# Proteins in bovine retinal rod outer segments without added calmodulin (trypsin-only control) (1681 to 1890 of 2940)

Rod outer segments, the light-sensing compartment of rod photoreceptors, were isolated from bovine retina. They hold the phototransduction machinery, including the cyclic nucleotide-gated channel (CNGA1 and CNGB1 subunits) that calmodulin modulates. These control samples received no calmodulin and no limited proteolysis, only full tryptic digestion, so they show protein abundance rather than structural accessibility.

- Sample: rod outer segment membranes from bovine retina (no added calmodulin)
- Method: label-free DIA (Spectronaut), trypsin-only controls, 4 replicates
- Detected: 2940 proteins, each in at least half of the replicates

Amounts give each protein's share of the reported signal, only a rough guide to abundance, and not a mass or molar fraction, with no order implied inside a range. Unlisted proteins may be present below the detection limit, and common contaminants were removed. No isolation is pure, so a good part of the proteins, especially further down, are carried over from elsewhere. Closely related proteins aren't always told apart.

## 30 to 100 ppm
A0A3Q1LFQ2; A0A3Q1LK02; A0A3Q1M270; A0A3Q1M4M5; A0A3Q1M537; A0A3Q1M981; A0A3Q1MNP7; A0A3Q1MTK7; Alpha-2-macroglobulin (A2M); Complex I assembly factor ACAD9, mitochondrial (ACAD9); Long-chain-fatty-acid--CoA ligase (ACSL1); N-acyl-aliphatic-L-amino acid amidohydrolase (ACY1); Acylphosphatase-1 (ACYP1); Adenylate cyclase type 5 (ADCY5); Adhesion G protein-coupled receptor L1 (ADGRL1); Proteasomal ubiquitin receptor ADRM1 (ADRM1); Adenylosuccinate lyase (ADSL); Annexin A3 (ANXA3); AP-3 complex subunit beta (AP3B2); ADP-ribosylation factor-like protein 15 (ARL15); Armadillo repeat-containing X-linked protein 3 (ARMCX3); Argininosuccinate lyase (ASL); Probable phospholipid-transporting ATPase IA (ATP8A1); Phospholipid-transporting ATPase (ATP9A); Lipid droplet-regulating VLDL assembly factor AUP1 (AUP1); Large proline-rich protein BAG6 (BAG6); BRO1 domain-containing protein BROX (BROX); C22H3ORF18 protein (C22H3orf18); Voltage-dependent calcium channel gamma-2 subunit (CACNG2); calcium/calmodulin-dependent protein kinase (CAMK1D).
Caprin-1 (CAPRIN1); Cell cycle and apoptosis regulator 2 (CCAR2); CD63 antigen (CD63); Chitinase domain-containing protein 1 (CHID1); Putative lipid scramblase CLPTM1 (CLPTM1); Claspin (CLSPN); C-Maf inducing protein (CMIP); Metal transporter (CNNM2); Protein canopy homolog 3 (CNPY3); Contactin-2 (CNTN2); Coatomer subunit alpha (COPA); COP9 signalosome complex subunit 4 (COPS4); Coronin (CORO1C); Carboxypeptidase E (CPE); Crumbs cell polarity complex component 2 (CRB2); NADH-cytochrome b5 reductase 1 (CYB5R1); Cytoplasmic FMR1-interacting protein (CYFIP2); Aspartate--tRNA ligase, cytoplasmic (DARS1); m7GpppX diphosphatase (DCPS); L-xylulose reductase (DCXR); DNA damage-binding protein 1 (DDB1); Deubiquitinase DESI2 (DESI2); 7-dehydrocholesterol reductase (DHCR7); Dihydroorotate dehydrogenase (quinone), mitochondrial (DHODH); Dehydrogenase/reductase SDR family member 11 (DHRS11); DLG associated protein 4 (DLGAP4); DnaJ homolog subfamily C member 11 (DNAJC11); Mitochondrial import inner membrane translocase subunit TIM14 (DNAJC19); Auxilin (DNAJC6); Delta/notch like EGF repeat containing (DNER).
Dolichol-phosphate mannosyltransferase subunit 3 (DPM3); Eukaryotic translation initiation factor 4E (EIF4E); Elongin-C (ELOC); Epidermal growth factor receptor substrate 15-like 1 (EPS15L1); Chromosome 14 open reading frame 1 ortholog (ERG28); Electron transfer flavoprotein subunit beta (ETFB); Electron transfer flavoprotein-ubiquinone oxidoreductase, mitochondrial (ETFDH); Nuclease EXOG, mitochondrial (EXOG); F1MH61; F1MHB9; F1MRG6; F6QEU6; Family with sequence similarity 169 member A (FAM169A); Family with sequence similarity 171 member B (FAM171B); Fibroblast growth factor 1 (FGF1); G3MZM8; Gamma-aminobutyric acid type B receptor subunit 1 (GABBR1); Gamma-aminobutyric acid receptor subunit gamma-2 (GABRG2); Glycine--tRNA ligase (GARS1); Glycerophosphodiester phosphodiesterase 1 (GDE1); GMP reductase 2 (GMPR2); Guanine nucleotide-binding protein G(I)/G(S)/G(O) subunit gamma-12 (GNG12); Golgi reassembly stacking protein 2 (GORASP2); GPI-anchor transamidase component GPAA1 (GPAA1); Protein GPR108 (GPR108); Growth factor receptor-bound protein 2 (GRB2); Very-long-chain (3R)-3-hydroxyacyl-CoA dehydratase 2 (HACD2); Non-histone chromosomal protein HMG-14 (HMGN1); Heteroous nuclear ribonucleoprotein H3 (HNRNPH3); Estradiol 17-beta-dehydrogenase 11 (HSD17B11).
Serine protease HTRA2, mitochondrial (HTRA2); Immediate early response 3-interacting protein 1 (IER3IP1); Isochorismatase domain-containing protein 1 (ISOC1); Kinesin-like protein KIF2A (KIF2A); Kirre like nephrin family adhesion molecule 1 (KIRREL1); Ragulator complex protein LAMTOR2 (LAMTOR2); LIM and SH3 domain protein 1 (LASP1); Lipid droplet-associated hydrolase (LDAH); Galectin (LGALSL); Lipase maturation factor 1 (LMF1); Low density lipoprotein receptor-related protein associated protein 1 (LRPAP1); Leucine-rich PPR motif-containing protein, mitochondrial (LRPPRC); Leucine-rich repeat-containing protein 47 (LRRC47); MAP kinase-activating death domain protein (MADD); S-adenosylmethionine synthase (MAT2A); Methylcrotonoyl-CoA carboxylase beta chain, mitochondrial (MCCC2); MTOR associated protein, eak-7 homolog (MEAK7); Tyrosine-protein kinase Mer (MERTK); Mitofusin 2 (MFN2); Lysosomal dipeptide transporter MFSD1 (MFSD1); Microsomal glutathione S-transferase 1 (MGST1); Glutathione S-transferase 3, mitochondrial (MGST3); Ubiquitin carboxyl-terminal hydrolase MINDY-1 (MINDY1); Myeloid leukemia factor 2 (MLF2); C-type mannose receptor 2 (MRC2); Cytochrome b (MT-CYB); S-methyl-5'-thioadenosine phosphorylase (MTAP); Nascent polypeptide-associated complex subunit alpha (NACA); small monomeric GTPase (NRAS); Protein O-GlcNAcase (OGA).
Oxysterol-binding protein (OSBPL8); Bucentaur-2 (p97bcnt2); 4'-phosphopantetheine phosphatase (PANK4); Protein-L-isoaspartate O-methyltransferase domain-containing protein 2 (PCMTD2); Programmed cell death protein 6 (PDCD6); Phosphodiesterase (PDE8A); Protein-serine/threonine kinase (PDK3); Pyridoxal kinase (PDXK); Prefoldin subunit 1 (PFDN1); Serine/threonine-protein phosphatase PGAM5, mitochondrial (PGAM5); CDP-diacylglycerol--glycerol-3-phosphate 3-phosphatidyltransferase, mitochondrial (PGS1); Phytanoyl-CoA hydroxylase interacting protein-like (PHYHIPL); 1-phosphatidylinositol-5-phosphate 4-kinase (PIP4K2B); Plexin-A4 (PLXNA4); Patatin like phospholipase domain containing 6 (PNPLA6); Phosphoserine aminotransferase (PSAT1); Proteasome subunit alpha type-2 (PSMA2); Proteasome subunit beta type-4 (PSMB4); 26S proteasome non-ATPase regulatory subunit 12 (PSMD12); 26S proteasome non-ATPase regulatory subunit 5 (PSMD5); 26S proteasome non-ATPase regulatory subunit 8 (PSMD8); Prostaglandin E synthase 2 (PTGES2); Receptor-type tyrosine-protein phosphatase gamma (PTPRG); Purine rich element binding protein B (PURB); Small membrane A-kinase anchor protein (Q3SZY8); Ras-related protein Rab-13 (RAB13); Rab3 GTPase-activating protein catalytic subunit (RAB3GAP1); Ras-related protein Rap-2 (RAP2A); Reversion-inducing cysteine-rich protein with Kazal motifs (RECK); Reticulophagy regulator family member 3 (RETREG3).
GTP-binding protein Rheb (RHEB); Regulator of microtubule dynamics protein 3 (RMDN3); E3 ubiquitin-protein ligase RNF170 (RNF170); Protein rogdi homolog (ROGDI); Rabphilin-3A (RPH3A); Large ribosomal subunit protein eL33 (RPL35A); Small ribosomal subunit protein uS17 (RPS11); Ras suppressor protein 1 (RSU1); RNA transcription, translation and transport factor protein (RTRAF); RuvB-like helicase (RUVBL1); Protein S100-A10 (S100A10); Stearoyl-CoA desaturase 5 (SCD5); Secretagogin (SCGN); Sidekick cell adhesion molecule 2 (SDK2); Signal peptidase complex catalytic subunit SEC11 (SEC11C); Protein transport protein Sec23A (SEC23A); Protein transport protein Sec61 subunit gamma (SEC61G); Endophilin-B2 (SH3GLB2); Solute carrier family 15 member 2 (SLC15A2); Solute carrier family 16 member 3 (SLC16A3); Phosphate transporter (SLC20A1); Tricarboxylate transport protein, mitochondrial (SLC25A1); Equilibrative nucleoside transporter 2 (SLC29A2); Proton-coupled zinc antiporter SLC30A9, mitochondrial (SLC30A9); Sorting nexin-5 (SNX5); SPARC (SPARC); Signal peptidase complex subunit 3 (SPCS3); Tyrosine-protein kinase (SRC); SRC kinase signaling inhibitor 1 (SRCIN1); SLIT-ROBO Rho GTPase-activating protein 1 (SRGAP1).
Serine/arginine-rich splicing factor 3 (SRSF3); CMP-N-acetylneuraminate-beta-galactosamide-alpha-2,3-sialyltransferase 1 (ST3GAL1); STEAP2 metalloreductase (STEAP2); Syntaxin-18 (STX18); SURF1-like protein (SURF1); Synaptic vesicle glycoprotein 2C (SV2C); Switch-associated protein 70 (SWAP70); Synaptojanin-1 (SYNJ1); Synaptotagmin-7 (SYT7); E3 ubiquitin-protein ligase synoviolin (SYVN1); Tudor and KH domain-containing protein (TDRKH); Tight junction protein 2 (TJP2); Transmembrane protein 11, mitochondrial (TMEM11); Transmembrane protein 120A (TMEM120A); TMEM9 protein (TMEM9); Transmembrane protein 94 (TMEM94); Target of myb1 membrane trafficking protein (TOM1); DNA topoisomerase 2 (TOP2B); Transcription intermediary factor 1-beta (TRIM28); t-SNARE domain containing 1 (TSNARE1); Tubby-like protein (TULP1); Dolichyl-diphosphooligosaccharide--protein glycosyltransferase subunit TUSC3 (TUSC3); UTP--glucose-1-phosphate uridylyltransferase (UGP2); Vesicle transport protein USE1 (USE1); Vacuolar protein-sorting-associated protein 25 (VPS25); Wiskott-Aldrich syndrome protein family member (WASF3); Y-box-binding protein 1 (YBX1); Palmitoyltransferase (ZDHHC13); Palmitoyltransferase (ZDHHC14); CAAX prenyl protease (ZMPSTE24).